## Protein abundance in mouse splenic marginal zone B cells from wild-type bone marrow chimeras [1-377 of 4901]

Marginal zone B cells sit at the edge of the splenic white pulp, where they capture blood-borne antigens and respond quickly, often without T-cell help. These cells were sorted from the spleens of unimmunized mice whose bone marrow had been replaced, after irradiation, with a mix of congenic and wild-type C57BL/6 donor cells, and the sorted wild-type-derived cells were profiled by label-free proteomics.

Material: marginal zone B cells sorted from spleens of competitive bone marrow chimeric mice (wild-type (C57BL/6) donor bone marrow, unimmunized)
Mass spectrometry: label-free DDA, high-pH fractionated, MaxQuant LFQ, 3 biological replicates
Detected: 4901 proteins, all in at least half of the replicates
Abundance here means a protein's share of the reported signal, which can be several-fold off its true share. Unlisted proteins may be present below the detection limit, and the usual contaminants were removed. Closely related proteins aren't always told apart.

| Symbol | Protein name | Abundance (%) | Detected in |
| --- | --- | --- | --- |
| Hist2h2aa1/H2ac20 | Histone H2A type 2-A | 5.6 | 3/3 |
| H2bc7/H2bc12/H2bc1 | Histone H2B type 1-F/J/L | 5.2 | 3/3 |
| H1-2 | Histone H1.2 | 5 | 3/3 |
| H3c2 | Histone H3.2 | 4.2 | 3/3 |
| H4c1 | Histone H4 | 3.8 | 3/3 |
| Cd37 | Leukocyte antigen CD37 | 2.7 | 3/3 |
| Actb | Actin, cytoplasmic 1 | 2.5 | 3/3 |
| H1-4 | Histone H1.4 | 1.3 | 3/3 |
| H1-5 | Histone H1.5 | 1.2 | 3/3 |
| H1-3 | Histone H1.3 | 1.2 | 3/3 |
| Pfn1 | Profilin-1 | 0.77 | 3/3 |
| Eef1a1 | Elongation factor 1-alpha 1 | 0.74 | 3/3 |
| H1-1 | Histone H1.1 | 0.66 | 3/3 |
| Rps27a/Uba52/Ubb/… | Ubiquitin-ribosomal protein eS31 fusion protein | 0.65 | 3/3 |
| H2az2/H2az1 | Histone H2A.V | 0.57 | 3/3 |
| Hnrnpa2b1 | Heterogeneous nuclear ribonucleoproteins A2/B1 | 0.5 | 3/3 |
| Cfl1 | Cofilin-1 | 0.49 | 3/3 |
| Coro1a | Coronin-1A | 0.42 | 3/3 |
| Macroh2a1 | Core histone macro-H2A.1 | 0.4 | 3/3 |
| Hmgb1 | High mobility group protein B1 | 0.4 | 3/3 |
| Ywhaz | 14-3-3 protein zeta/delta | 0.4 | 3/3 |
| Gapdh | Glyceraldehyde-3-phosphate dehydrogenase | 0.37 | 3/3 |
| Hmgb2 | High mobility group protein B2 | 0.37 | 3/3 |
| Hsp90aa1 | Heat shock protein HSP 90-alpha | 0.35 | 3/3 |
| Ran | GTP-binding nuclear protein Ran | 0.35 | 3/3 |
| Lcp1 | Plastin-2 | 0.32 | 3/3 |
| Sub1 | Activated RNA polymerase II transcriptional coactivator p15 | 0.31 | 3/3 |
| Ncl | Nucleolin | 0.31 | 3/3 |
| Npm1 | Nucleophosmin | 0.31 | 3/3 |
| Hnrnpk | Heterogeneous nuclear ribonucleoprotein K | 0.31 | 3/3 |
| Ppia | Peptidyl-prolyl cis-trans isomerase A | 0.3 | 3/3 |
| Arhgdib | Rho GDP-dissociation inhibitor 2 | 0.3 | 3/3 |
| Rac1/Rac3 | Ras-related C3 botulinum toxin substrate 1 | 0.29 | 3/3 |
| Mdh1 | Malate dehydrogenase, cytoplasmic | 0.29 | 3/3 |
| Anp32a | Acidic leucine-rich nuclear phosphoprotein 32 family member A | 0.28 | 3/3 |
| Hnrnpa3 | Heterogeneous nuclear ribonucleoprotein A3 | 0.27 | 3/3 |
| Rac2 | Ras-related C3 botulinum toxin substrate 2 | 0.26 | 3/3 |
| Eno1 | Alpha-enolase | 0.26 | 3/3 |
| Nono | Non-POU domain-containing octamer-binding protein | 0.25 | 3/3 |
| Hnrnpa0 | Heterogeneous nuclear ribonucleoprotein A0 | 0.25 | 3/3 |
| Slc25a5 | ADP/ATP translocase 2 | 0.24 | 3/3 |
| Hspa8 | Heat shock cognate 71 kDa protein | 0.24 | 3/3 |
| Chd2 | Chromodomain-helicase-DNA-binding protein 2 | 0.23 | 3/3 |
| Atp5f1a | ATP synthase F(1) complex subunit alpha, mitochondrial | 0.23 | 3/3 |
| Sumo2 | Small ubiquitin-related modifier 2 | 0.23 | 3/3 |
| Atp5f1b | ATP synthase F(1) complex catalytic subunit beta, mitochondrial | 0.22 | 3/3 |
| Tkt | Transketolase | 0.21 | 3/3 |
| Ptma | Prothymosin alpha | 0.21 | 3/3 |
| Arhgdia | Rho GDP-dissociation inhibitor 1 | 0.21 | 3/3 |
| Hnrnpu | Heterogeneous nuclear ribonucleoprotein U | 0.2 | 3/3 |
| Capg | Macrophage-capping protein | 0.2 | 3/3 |
| Lmnb1 | Lamin-B1 | 0.2 | 3/3 |
| Taldo1 | Transaldolase | 0.19 | 3/3 |
| Set | Protein SET | 0.19 | 3/3 |
| Prdx1 | Peroxiredoxin-1 | 0.19 | 3/3 |
| Ldha | L-lactate dehydrogenase A chain | 0.19 | 3/3 |
| Ezr | Ezrin | 0.18 | 3/3 |
| Hspe1 | 10 kDa heat shock protein, mitochondrial | 0.18 | 3/3 |
| Msn | Moesin | 0.18 | 3/3 |
| Nme1 | Nucleoside diphosphate kinase A | 0.18 | 3/3 |
| Pkm | Pyruvate kinase PKM | 0.17 | 3/3 |
| Sod1 | Superoxide dismutase [Cu-Zn] | 0.17 | 3/3 |
| Aldoa | Fructose-bisphosphate aldolase A | 0.16 | 3/3 |
| Hnrnpd | Heterogeneous nuclear ribonucleoprotein D0 | 0.15 | 3/3 |
| Rpsa | Small ribosomal subunit protein uS2 | 0.15 | 3/3 |
| Rps20 | Small ribosomal subunit protein uS10 | 0.15 | 3/3 |
| Hsp90ab1 | Heat shock protein HSP 90-beta | 0.14 | 3/3 |
| Tpm3 | Tropomyosin alpha-3 chain | 0.14 | 3/3 |
| Hspa5 | Endoplasmic reticulum chaperone BiP | 0.14 | 3/3 |
| Cotl1 | Coactosin-like protein | 0.14 | 3/3 |
| Mdh2 | Malate dehydrogenase, mitochondrial | 0.14 | 3/3 |
| Cd74 | H-2 class II histocompatibility antigen gamma chain | 0.14 | 3/3 |
| Eef2 | Elongation factor 2 | 0.14 | 3/3 |
| Hspd1 | 60 kDa heat shock protein, mitochondrial | 0.14 | 3/3 |
| Sfn | 14-3-3 protein sigma | 0.13 | 3/3 |
| Tuba1b | Tubulin alpha-1B chain | 0.13 | 3/3 |
| Ddx39b | Spliceosome RNA helicase Ddx39b | 0.13 | 3/3 |
| Hnrnpl | Heterogeneous nuclear ribonucleoprotein L | 0.13 | 3/3 |
| Cap1 | Adenylyl cyclase-associated protein 1 | 0.13 | 3/3 |
| Rplp2 | Large ribosomal subunit protein P2 | 0.13 | 3/3 |
| Rps3 | Small ribosomal subunit protein uS3 | 0.13 | 3/3 |
| Rhoa/Rhoc | Transforming protein RhoA | 0.13 | 3/3 |
| Fbl | rRNA 2'-O-methyltransferase fibrillarin | 0.13 | 3/3 |
| Pdia4 | Protein disulfide-isomerase A4 | 0.13 | 3/3 |
| Hnrnpf | Heterogeneous nuclear ribonucleoprotein F | 0.13 | 3/3 |
| Serpinb1a | Leukocyte elastase inhibitor A | 0.12 | 3/3 |
| Alyref | THO complex subunit 4 | 0.12 | 3/3 |
| Psme1 | Proteasome activator complex subunit 1 | 0.12 | 3/3 |
| Cbx3 | Chromobox protein homolog 3 | 0.12 | 3/3 |
| Rcc2 | Protein RCC2 | 0.12 | 3/3 |
| Rpl7a | Large ribosomal subunit protein eL8 | 0.11 | 3/3 |
| Rpl22 | Large ribosomal subunit protein eL22 | 0.11 | 3/3 |
| Crip1 | Cysteine-rich protein 1 | 0.11 | 3/3 |
| Actr3 | Actin-related protein 3 | 0.11 | 3/3 |
| Rps25 | Small ribosomal subunit protein eS25 | 0.11 | 3/3 |
| Txn | Thioredoxin | 0.11 | 3/3 |
| Park7 | Parkinson disease protein 7 homolog | 0.11 | 3/3 |
| Arpc5 | Actin-related protein 2/3 complex subunit 5 | 0.11 | 3/3 |
| Sh3bgrl3 | SH3 domain-binding glutamic acid-rich-like protein 3 | 0.11 | 3/3 |
| Rpp40 | Ribonuclease P protein subunit p40 | 0.11 | 3/3 |
| Myl6 | Myosin light polypeptide 6 | 0.11 | 3/3 |
| Rpl34 | Large ribosomal subunit protein eL34 | 0.11 | 3/3 |
| Rps16 | Small ribosomal subunit protein uS9 | 0.11 | 3/3 |
| Ahcy | Adenosylhomocysteinase | 0.11 | 3/3 |
| Srsf2 | Serine/arginine-rich splicing factor 2 | 0.1 | 3/3 |
| Rps4x | Small ribosomal subunit protein eS4 | 0.1 | 3/3 |
| Got2 | Aspartate aminotransferase, mitochondrial | 0.1 | 3/3 |
| Srsf1 | Serine/arginine-rich splicing factor 1 | 0.1 | 3/3 |
| Ddx5 | Probable ATP-dependent RNA helicase DDX5 | 0.1 | 3/3 |
| Rab1a | Ras-related protein Rab-1A | 0.1 | 3/3 |
| Rpl27 | Large ribosomal subunit protein eL27 | 0.1 | 3/3 |
| Hnrnpab | Heterogeneous nuclear ribonucleoprotein A/B | 0.1 | 3/3 |
| Rpl23 | Large ribosomal subunit protein uL14 | 0.1 | 3/3 |
| Arpc1b | Actin-related protein 2/3 complex subunit 1B | 0.1 | 3/3 |
| Rps6 | Small ribosomal subunit protein eS6 | 0.1 | 3/3 |
| Hnrnpa1 | Heterogeneous nuclear ribonucleoprotein A1 | 0.1 | 3/3 |
| Arpc2 | Actin-related protein 2/3 complex subunit 2 | 0.099 | 3/3 |
| Rps2 | Small ribosomal subunit protein uS5 | 0.099 | 3/3 |
| Tmpo | Lamina-associated polypeptide 2, isoforms alpha/zeta | 0.098 | 3/3 |
| Ptpn6 | Tyrosine-protein phosphatase non-receptor type 6 | 0.098 | 3/3 |
| Vdac2 | Non-selective voltage-gated ion channel VDAC2 | 0.098 | 3/3 |
| Rack1 | Small ribosomal subunit protein RACK1 | 0.098 | 3/3 |
| Akr1b1 | Aldo-keto reductase family 1 member B1 | 0.097 | 3/3 |
| Pgk1 | Phosphoglycerate kinase 1 | 0.097 | 3/3 |
| Rps3a | Small ribosomal subunit protein eS1 | 0.096 | 3/3 |
| Srsf4 | Serine/arginine-rich splicing factor 4 | 0.095 | 3/3 |
| Tuba4a | Tubulin alpha-4A chain | 0.095 | 3/3 |
| Erh | Enhancer of rudimentary homolog | 0.095 | 3/3 |
| Sarnp | SAP domain-containing ribonucleoprotein | 0.094 | 3/3 |
| Rpl14 | Large ribosomal subunit protein eL14 | 0.093 | 3/3 |
| Gstp1/Gstp2 | Glutathione S-transferase P 1 | 0.092 | 3/3 |
| Srsf3 | Serine/arginine-rich splicing factor 3 | 0.092 | 3/3 |
| Mif | Macrophage migration inhibitory factor | 0.091 | 3/3 |
| Arpc3 | Actin-related protein 2/3 complex subunit 3 | 0.09 | 3/3 |
| Snu13 | NHP2-like protein 1 | 0.09 | 3/3 |
| Hnrnpm | Heterogeneous nuclear ribonucleoprotein M | 0.089 | 3/3 |
| Ms4a1 | B-lymphocyte antigen CD20 | 0.089 | 3/3 |
| Pdia3 | Protein disulfide-isomerase A3 | 0.088 | 3/3 |
| Rplp0 | Large ribosomal subunit protein uL10 | 0.087 | 3/3 |
| Rps28 | Small ribosomal subunit protein eS28 | 0.087 | 3/3 |
| Ptbp3 | Polypyrimidine tract-binding protein 3 | 0.087 | 3/3 |
| Pyhin1/Ifi214 | Pyrin and HIN domain-containing protein 1 | 0.086 | 3/3 |
| Snrpd3 | Small nuclear ribonucleoprotein Sm D3 | 0.086 | 3/3 |
| Rps13 | Small ribosomal subunit protein uS15 | 0.086 | 3/3 |
| Srsf7 | Serine/arginine-rich splicing factor 7 | 0.086 | 3/3 |
| Anxa6 | Annexin A6 | 0.085 | 3/3 |
| Rps14 | Small ribosomal subunit protein uS11 | 0.084 | 3/3 |
| Rpl12 | Large ribosomal subunit protein uL11 | 0.084 | 3/3 |
| Snrpd2 | Small nuclear ribonucleoprotein Sm D2 | 0.083 | 3/3 |
| Eef1d | Elongation factor 1-delta | 0.083 | 3/3 |
| Aldh2 | Aldehyde dehydrogenase, mitochondrial | 0.082 | 3/3 |
| Acadl | Long-chain specific acyl-CoA dehydrogenase, mitochondrial | 0.082 | 3/3 |
| Anp32b | Acidic leucine-rich nuclear phosphoprotein 32 family member B | 0.081 | 3/3 |
| H2-Ab1 | H-2 class II histocompatibility antigen, A beta chain | 0.081 | 3/3 |
| Tubb4b | Tubulin beta-4B chain | 0.081 | 3/3 |
| Calr | Calreticulin | 0.081 | 3/3 |
| Rpl23a | Large ribosomal subunit protein uL23 | 0.08 | 3/3 |
| Rab6a | Ras-related protein Rab-6A | 0.08 | 3/3 |
| Osbpl8 | Oxysterol-binding protein-related protein 8 | 0.079 | 3/3 |
| Arpc4 | Actin-related protein 2/3 complex subunit 4 | 0.078 | 3/3 |
| Sfpq | Splicing factor, proline- and glutamine-rich | 0.078 | 3/3 |
| Sri | Sorcin | 0.078 | 3/3 |
| Arf1/Arf3 | ADP-ribosylation factor 1 | 0.078 | 3/3 |
| Rpl6 | Large ribosomal subunit protein eL6 | 0.077 | 3/3 |
| Lbr | Delta(14)-sterol reductase LBR | 0.077 | 3/3 |
| Myh9 | Myosin-9 | 0.077 | 3/3 |
| Rps27 | Small ribosomal subunit protein eS27 | 0.077 | 3/3 |
| U2af2 | Splicing factor U2AF 65 kDa subunit | 0.076 | 3/3 |
| Capzb | F-actin-capping protein subunit beta | 0.076 | 3/3 |
| Rpl4 | Large ribosomal subunit protein uL4 | 0.076 | 3/3 |
| Slc25a3 | Solute carrier family 25 member 3 | 0.076 | 3/3 |
| Hsp90b1 | Endoplasmin | 0.076 | 3/3 |
| Cox6c | Cytochrome c oxidase subunit 6C | 0.075 | 3/3 |
| Actr2 | Actin-related protein 2 | 0.075 | 3/3 |
| Nop56 | Nucleolar protein 56 | 0.075 | 3/3 |
| Rpl17 | Large ribosomal subunit protein uL22 | 0.074 | 3/3 |
| Gdi2 | Rab GDP dissociation inhibitor beta | 0.074 | 3/3 |
| Rgs18 | Regulator of G-protein signaling 18 | 0.074 | 3/3 |
| Aco2 | Aconitate hydratase, mitochondrial | 0.074 | 3/3 |
| Rpl5 | Large ribosomal subunit protein uL18 | 0.073 | 3/3 |
| H2-Aa | H-2 class II histocompatibility antigen, A-U alpha chain | 0.073 | 3/3 |
| Samhd1 | Deoxynucleoside triphosphate triphosphohydrolase SAMHD1 | 0.072 | 3/3 |
| Tubb5 | Tubulin beta-5 chain | 0.072 | 3/3 |
| Tpi1 | Triosephosphate isomerase | 0.072 | 3/3 |
| Tardbp | TAR DNA-binding protein 43 | 0.072 | 3/3 |
| Eif4a1 | Eukaryotic initiation factor 4A-I | 0.072 | 3/3 |
| Rpl13 | Large ribosomal subunit protein eL13 | 0.072 | 3/3 |
| Eif5a/Eif5a2 | Eukaryotic translation initiation factor 5A-1 | 0.071 | 3/3 |
| Rpl8 | Large ribosomal subunit protein uL2 | 0.07 | 3/3 |
| Rpl11 | Large ribosomal subunit protein uL5 | 0.07 | 3/3 |
| Pml | Protein PML | 0.07 | 3/3 |
| Hnrnpc | Heterogeneous nuclear ribonucleoproteins C1/C2 | 0.07 | 3/3 |
| Rbmxl1 | RNA binding motif protein, X-linked-like-1 | 0.07 | 3/3 |
| Gnai2 | Guanine nucleotide-binding protein G(i) subunit alpha-2 | 0.069 | 3/3 |
| Acsf2 | Medium-chain acyl-CoA ligase ACSF2, mitochondrial | 0.069 | 3/3 |
| Uba1 | Ubiquitin-like modifier-activating enzyme 1 | 0.069 | 3/3 |
| Rps18 | Small ribosomal subunit protein uS13 | 0.068 | 3/3 |
| Hint1 | Adenosine 5'-monophosphoramidase HINT1 | 0.068 | 3/3 |
| Bin1 | Myc box-dependent-interacting protein 1 | 0.068 | 3/3 |
| Rps12 | Small ribosomal subunit protein eS12 | 0.067 | 3/3 |
| Uqcrc2 | Cytochrome b-c1 complex subunit 2, mitochondrial | 0.067 | 3/3 |
| Vcp | Transitional endoplasmic reticulum ATPase | 0.067 | 3/3 |
| Atp5pb | ATP synthase peripheral stalk subunit b, mitochondrial | 0.067 | 3/3 |
| Ywhab | 14-3-3 protein beta/alpha | 0.066 | 3/3 |
| Rps11 | Small ribosomal subunit protein uS17 | 0.066 | 3/3 |
| Rpl10a | Large ribosomal subunit protein uL1 | 0.066 | 3/3 |
| Cs | Citrate synthase, mitochondrial | 0.066 | 3/3 |
| Fus | RNA-binding protein FUS | 0.066 | 3/3 |
| Snrpb/Snrpn | Small nuclear ribonucleoprotein-associated protein B | 0.066 | 3/3 |
| Pcbp2 | Poly(rC)-binding protein 2 | 0.066 | 3/3 |
| Hnrnpul2 | Heterogeneous nuclear ribonucleoprotein U-like protein 2 | 0.065 | 3/3 |
| Sod2 | Superoxide dismutase [Mn], mitochondrial | 0.065 | 3/3 |
| Apex1 | DNA repair nuclease/redox regulator APEX1 | 0.064 | 3/3 |
| Ube2n | Ubiquitin-conjugating enzyme E2 N | 0.064 | 3/3 |
| Clic1 | Chloride intracellular channel protein 1 | 0.063 | 3/3 |
| Ube2i | SUMO-conjugating enzyme UBC9 | 0.062 | 3/3 |
| Rpl15 | Large ribosomal subunit protein eL15 | 0.062 | 3/3 |
| Rpl21 | Large ribosomal subunit protein eL21 | 0.062 | 3/3 |
| Rpl7 | Large ribosomal subunit protein uL30 | 0.062 | 3/3 |
| H2bc26/H2bu2 | Histone H2B type 3-B | 0.062 | 3/3 |
| Phb2 | Prohibitin-2 | 0.062 | 3/3 |
| H2-D1 | H-2 class I histocompatibility antigen, D-B alpha chain | 0.062 | 3/3 |
| Vars1 | Valine--tRNA ligase | 0.061 | 3/3 |
| Copg1 | Coatomer subunit gamma-1 | 0.061 | 3/3 |
| Cct2 | T-complex protein 1 subunit beta | 0.06 | 3/3 |
| Rps9 | Small ribosomal subunit protein uS4 | 0.06 | 3/3 |
| Psma5 | Proteasome subunit alpha type-5 | 0.06 | 3/3 |
| Cyrib | CYFIP-related Rac1 interactor B | 0.06 | 3/3 |
| Hcls1 | Hematopoietic lineage cell-specific protein | 0.06 | 3/3 |
| Elavl1 | ELAV-like protein 1 | 0.06 | 3/3 |
| Pcbp1 | Poly(rC)-binding protein 1 | 0.06 | 3/3 |
| Psmb4 | Proteasome subunit beta type-4 | 0.06 | 3/3 |
| Nucks1 | Nuclear ubiquitous casein and cyclin-dependent kinase substrate 1 | 0.059 | 3/3 |
| Iqgap1 | Ras GTPase-activating-like protein IQGAP1 | 0.058 | 3/3 |
| Cycs | Cytochrome c, somatic | 0.058 | 3/3 |
| Wdr1 | WD repeat-containing protein 1 | 0.058 | 3/3 |
| Snrpd1 | Small nuclear ribonucleoprotein Sm D1 | 0.058 | 3/3 |
| Hp1bp3 | Heterochromatin protein 1-binding protein 3 | 0.057 | 3/3 |
| Psma7 | Proteasome subunit alpha type-7 | 0.057 | 3/3 |
| Rpl13a | Large ribosomal subunit protein uL13 | 0.057 | 3/3 |
| Atp5mf | ATP synthase F(0) complex subunit f, mitochondrial | 0.057 | 3/3 |
| Psme2 | Proteasome activator complex subunit 2 | 0.057 | 3/3 |
| Cct8 | T-complex protein 1 subunit theta | 0.057 | 3/3 |
| Rps7 | Small ribosomal subunit protein eS7 | 0.057 | 3/3 |
| Cdc42 | Cell division control protein 42 homolog | 0.057 | 3/3 |
| Ppib | Peptidyl-prolyl cis-trans isomerase B | 0.056 | 3/3 |
| Atp5po | ATP synthase peripheral stalk subunit OSCP, mitochondrial | 0.056 | 3/3 |
| Acat1 | Acetyl-CoA acetyltransferase, mitochondrial | 0.056 | 3/3 |
| Sepsecs | O-phosphoseryl-tRNA(Sec) selenium transferase | 0.055 | 3/3 |
| Nme2 | Nucleoside diphosphate kinase B | 0.055 | 3/3 |
| Ndufa4 | Cytochrome c oxidase subunit NDUFA4 | 0.054 | 3/3 |
| Rps17 | Small ribosomal subunit protein eS17 | 0.054 | 3/3 |
| Prdx2 | Peroxiredoxin-2 | 0.054 | 3/3 |
| Phb1 | Prohibitin 1 | 0.054 | 3/3 |
| Rpl18 | Large ribosomal subunit protein eL18 | 0.053 | 3/3 |
| Hdgf | Hepatoma-derived growth factor | 0.053 | 3/3 |
| Eif4a3 | Eukaryotic initiation factor 4A-III | 0.053 | 3/3 |
| Rpl35a | Large ribosomal subunit protein eL33 | 0.053 | 3/3 |
| Serbp1 | SERPINE1 mRNA-binding protein 1 | 0.053 | 3/3 |
| Psma1 | Proteasome subunit alpha type-1 | 0.052 | 3/3 |
| Rhog | Rho-related GTP-binding protein RhoG | 0.052 | 3/3 |
| Ptges3 | Prostaglandin E synthase 3 | 0.052 | 3/3 |
| Rps5 | Small ribosomal subunit protein uS7 | 0.052 | 3/3 |
| Psmb9 | Proteasome subunit beta type-9 | 0.052 | 3/3 |
| Atp5me | ATP synthase F(0) complex subunit e, mitochondrial | 0.052 | 3/3 |
| Twf2 | Twinfilin-2 | 0.052 | 3/3 |
| Gsn | Gelsolin | 0.051 | 3/3 |
| U2af1 | Splicing factor U2AF 35 kDa subunit | 0.051 | 3/3 |
| Rpl30 | Large ribosomal subunit protein eL30 | 0.051 | 3/3 |
| Vim | Vimentin | 0.051 | 3/3 |
| Ssb | Lupus La protein homolog | 0.051 | 3/3 |
| Dhx15 | ATP-dependent RNA helicase DHX15 | 0.051 | 3/3 |
| Rps10 | Small ribosomal subunit protein eS10 | 0.051 | 3/3 |
| Pgd | 6-phosphogluconate dehydrogenase, decarboxylating | 0.051 | 3/3 |
| Rps26 | Small ribosomal subunit protein eS26 | 0.051 | 3/3 |
| Tapbp | Tapasin | 0.051 | 3/3 |
| Khsrp | Far upstream element-binding protein 2 | 0.051 | 3/3 |
| Canx | Calnexin | 0.051 | 3/3 |
| Etfa | Electron transfer flavoprotein subunit alpha, mitochondrial | 0.05 | 3/3 |
| Sf3a3 | Splicing factor 3A subunit 3 | 0.05 | 3/3 |
| Cox4i1 | Cytochrome c oxidase subunit 4 isoform 1, mitochondrial | 0.05 | 3/3 |
| Dcps | m7GpppX diphosphatase | 0.05 | 3/3 |
| Ywhae | 14-3-3 protein epsilon | 0.05 | 3/3 |
| Rpl19 | Large ribosomal subunit protein eL19 | 0.05 | 3/3 |
| Lta4h | Leukotriene A-4 hydrolase | 0.05 | 3/3 |
| Rab11fip1 | Rab11 family-interacting protein 1 | 0.05 | 2/3 |
| Afg2a | ATPase family gene 2 protein homolog A | 0.05 | 3/3 |
| Vdac1 | Non-selective voltage-gated ion channel VDAC1 | 0.05 | 3/3 |
| Nop58 | Nucleolar protein 58 | 0.049 | 3/3 |
| Gpx1 | Glutathione peroxidase 1 | 0.049 | 3/3 |
| Slc25a4 | ADP/ATP translocase 1 | 0.049 | 3/3 |
| Bri3bp | BRI3-binding protein | 0.049 | 3/3 |
| Parp1 | Poly [ADP-ribose] polymerase 1 | 0.049 | 3/3 |
| Mtco2 | Cytochrome c oxidase subunit 2 | 0.049 | 3/3 |
| Cyb5r3 | NADH-cytochrome b5 reductase 3 | 0.048 | 3/3 |
| Myh14 | Myosin-14 | 0.048 | 3/3 |
| Tpt1 | Translationally-controlled tumor protein | 0.048 | 3/3 |
| Rpl18a | Large ribosomal subunit protein eL20 | 0.048 | 3/3 |
| Dkc1 | H/ACA ribonucleoprotein complex subunit DKC1 | 0.048 | 3/3 |
| Rab7a | Ras-related protein Rab-7a | 0.048 | 3/3 |
| Tufm | Elongation factor Tu, mitochondrial | 0.048 | 3/3 |
| Rab11b/Rab11a | Ras-related protein Rab-11B | 0.048 | 3/3 |
| Atp5f1c | ATP synthase F(1) complex subunit gamma, mitochondrial | 0.048 | 3/3 |
| Rpl28 | Large ribosomal subunit protein eL28 | 0.048 | 3/3 |
| Rps23 | Small ribosomal subunit protein uS12 | 0.048 | 3/3 |
| Rpl35 | Large ribosomal subunit protein uL29 | 0.048 | 3/3 |
| Lsp1 | Lymphocyte-specific protein 1 | 0.048 | 3/3 |
| Psma6 | Proteasome subunit alpha type-6 | 0.048 | 3/3 |
| Psma4 | Proteasome subunit alpha type-4 | 0.048 | 3/3 |
| Snrpa | U1 small nuclear ribonucleoprotein A | 0.048 | 3/3 |
| Pebp1 | Phosphatidylethanolamine-binding protein 1 | 0.047 | 3/3 |
| Rap1b | Ras-related protein Rap-1b | 0.047 | 3/3 |
| Rpl3 | Large ribosomal subunit protein uL3 | 0.047 | 3/3 |
| Rps15a | Small ribosomal subunit protein uS8 | 0.047 | 3/3 |
| Atp5f1d | ATP synthase F(1) complex subunit delta, mitochondrial | 0.047 | 3/3 |
| Phgdh | D-3-phosphoglycerate dehydrogenase | 0.047 | 3/3 |
| Rps19 | Small ribosomal subunit protein eS19 | 0.047 | 3/3 |
| Ewsr1 | RNA-binding protein EWS | 0.047 | 3/3 |
| Glud1 | Glutamate dehydrogenase 1, mitochondrial | 0.047 | 3/3 |
| Cct3 | T-complex protein 1 subunit gamma | 0.047 | 3/3 |
| Syk | Tyrosine-protein kinase SYK | 0.047 | 3/3 |
| Atic | Bifunctional purine biosynthesis protein ATIC | 0.046 | 3/3 |
| Rab5c | Ras-related protein Rab-5C | 0.046 | 3/3 |
| Atp5pd | ATP synthase peripheral stalk subunit d, mitochondrial | 0.046 | 3/3 |
| Vasp | Vasodilator-stimulated phosphoprotein | 0.046 | 3/3 |
| Hadha | Trifunctional enzyme subunit alpha, mitochondrial | 0.046 | 3/3 |
| Snrpe | Small nuclear ribonucleoprotein E | 0.046 | 3/3 |
| Prdx3 | Thioredoxin-dependent peroxide reductase, mitochondrial | 0.045 | 3/3 |
| Rpl26 | Large ribosomal subunit protein uL24 | 0.045 | 3/3 |
| Ube2v1 | Ubiquitin-conjugating enzyme E2 variant 1 | 0.045 | 3/3 |
| Gimap4 | GTPase IMAP family member 4 | 0.045 | 3/3 |
| Crocc | Rootletin | 0.045 | 3/3 |
| Ywhaq | 14-3-3 protein theta | 0.045 | 3/3 |
| Cct7 | T-complex protein 1 subunit eta | 0.045 | 3/3 |
| Tra2b | Transformer-2 protein homolog beta | 0.045 | 3/3 |
| Eef1g | Elongation factor 1-gamma | 0.044 | 3/3 |
| Znf207 | BUB3-interacting and GLEBS motif-containing protein ZNF207 | 0.044 | 3/3 |
| Fth1 | Ferritin heavy chain | 0.044 | 3/3 |
| Prdx5 | Peroxiredoxin-5, mitochondrial | 0.044 | 3/3 |
| Vdac3 | Non-selective voltage-gated ion channel VDAC3 | 0.044 | 3/3 |
| Khdrbs1 | KH domain-containing, RNA-binding, signal transduction-associated protein 1 | 0.044 | 3/3 |
| Rpl9 | Large ribosomal subunit protein uL6 | 0.044 | 3/3 |
| Fau | Ubiquitin-like FUBI-ribosomal protein eS30 fusion protein | 0.044 | 3/3 |
| Rpn1 | Dolichyl-diphosphooligosaccharide--protein glycosyltransferase subunit 1 | 0.044 | 3/3 |
| Hmga1 | High mobility group protein HMG-I/HMG-Y | 0.044 | 3/3 |
| Snx2 | Sorting nexin-2 | 0.043 | 3/3 |
| Magoh/Magohb | Protein mago nashi homolog | 0.043 | 3/3 |
| Gatd3 | Glutamine amidotransferase-like class 1 domain-containing protein 3, mitochondrial | 0.043 | 3/3 |
| Cct5 | T-complex protein 1 subunit epsilon | 0.042 | 3/3 |
| Cct6a | T-complex protein 1 subunit zeta | 0.042 | 3/3 |
| Pgam1 | Phosphoglycerate mutase 1 | 0.042 | 3/3 |
| Uqcr10 | Cytochrome b-c1 complex subunit 9 | 0.042 | 3/3 |
| Rpl31 | Large ribosomal subunit protein eL31 | 0.042 | 3/3 |
| Tln1 | Talin-1 | 0.041 | 3/3 |
| Myl12b/Myl9 | Myosin regulatory light chain 12B | 0.041 | 3/3 |
| Cct4 | T-complex protein 1 subunit delta | 0.041 | 3/3 |
| Rpl24 | Large ribosomal subunit protein eL24 | 0.041 | 3/3 |
| Tcp1 | T-complex protein 1 subunit alpha | 0.041 | 3/3 |
| Prpf19 | Pre-mRNA-processing factor 19 | 0.041 | 3/3 |
| Fubp1 | Far upstream element-binding protein 1 | 0.041 | 3/3 |
| Ak2 | Adenylate kinase 2, mitochondrial | 0.041 | 3/3 |
| Psmb10 | Proteasome subunit beta type-10 | 0.041 | 3/3 |
| Hnrnph1 | Heterogeneous nuclear ribonucleoprotein H | 0.041 | 3/3 |
| Grb2 | Growth factor receptor-bound protein 2 | 0.041 | 3/3 |
| Pa2g4 | Proliferation-associated protein 2G4 | 0.041 | 3/3 |
| Dhx9 | ATP-dependent RNA helicase A | 0.04 | 3/3 |
| Sumo1 | Small ubiquitin-related modifier 1 | 0.04 | 3/3 |
| Fermt3 | Fermitin family homolog 3 | 0.04 | 3/3 |
| Ube2l3 | Ubiquitin-conjugating enzyme E2 L3 | 0.04 | 3/3 |
| Erp29 | Endoplasmic reticulum resident protein 29 | 0.04 | 3/3 |
| Esd | S-formylglutathione hydrolase | 0.04 | 3/3 |
| Swap70 | Switch-associated protein 70 | 0.04 | 3/3 |
| Ywhah | 14-3-3 protein eta | 0.04 | 3/3 |
| Ptprc | Receptor-type tyrosine-protein phosphatase C | 0.04 | 3/3 |
| Rbm25 | RNA-binding protein 25 | 0.04 | 3/3 |
| Atp2a3 | Sarcoplasmic/endoplasmic reticulum calcium ATPase 3 | 0.04 | 3/3 |
| Capza1 | F-actin-capping protein subunit alpha-1 | 0.039 | 3/3 |

Histones of every core and linker type dominate the top, as expected for small, quiescent lymphocytes with little cytoplasm. Among the non-histone proteins, cytoskeletal and leukocyte-specific proteins stand out: actin, profilin, cofilin, coronin-1A, plastin-2, Rho GDP-dissociation inhibitor 2 and Rac2. The B cell tetraspanin CD37 also ranks very high.